atp1 (ATP synthase subunit alpha), Gossypium hirsutum [M1G679]

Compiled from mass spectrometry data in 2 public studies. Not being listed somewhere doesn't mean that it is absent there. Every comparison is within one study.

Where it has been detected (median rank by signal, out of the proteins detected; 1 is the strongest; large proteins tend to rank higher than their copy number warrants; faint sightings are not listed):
mature pollen [#80 of 4400 (1 study)]
anther [#83 of 3100 (1 study)]
pollen, tetrad stage [#120 of 4400 (1 study)]
pollen, uninucleate microspore stage [#180 of 4400 (1 study)]
pollen, binucleate microspore stage [#230 of 4500 (1 study)]
pollen [#98 of 810 (1 study)]
leaf [#440 of 3000 (1 study)]